# Fascin (FSCN1) in Macaca fascicularis

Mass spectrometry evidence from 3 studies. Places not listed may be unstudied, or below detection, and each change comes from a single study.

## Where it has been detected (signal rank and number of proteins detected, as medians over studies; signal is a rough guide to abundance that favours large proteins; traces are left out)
cerebral cortex [no. 92 of 5300 (1 study)]
spinal cord [no. 100 of 5200 (1 study)]
liver [no. 1700 of 4300 (1 study)]

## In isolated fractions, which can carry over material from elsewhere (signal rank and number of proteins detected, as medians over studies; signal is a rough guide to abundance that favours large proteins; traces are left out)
cerebral cortex, synaptosomes [no. 96 of 7900 (1 study)]